== Myxococcus xanthus MXAN_6536 Antioxidant, AhpC/Tsa family ==

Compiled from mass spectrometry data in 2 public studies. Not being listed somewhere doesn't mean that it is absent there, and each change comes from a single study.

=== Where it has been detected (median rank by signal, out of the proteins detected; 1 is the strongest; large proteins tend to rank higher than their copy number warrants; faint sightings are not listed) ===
* cultured cells  no. 2500 of 4500 (2 studies, 2300 to 2800)

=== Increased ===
* exponentially growing suspension cultures of Myxococcus xanthus DK1622 in CTT medium | ddiA deletion vs wild type, both treated with mitomycin C for 5 h | 1.5× (n=4)

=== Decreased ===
* exponentially growing suspension cultures of Myxococcus xanthus DK1622 in CTT medium | mitomycin C (5 h) vs untreated | 1.8× (n=4)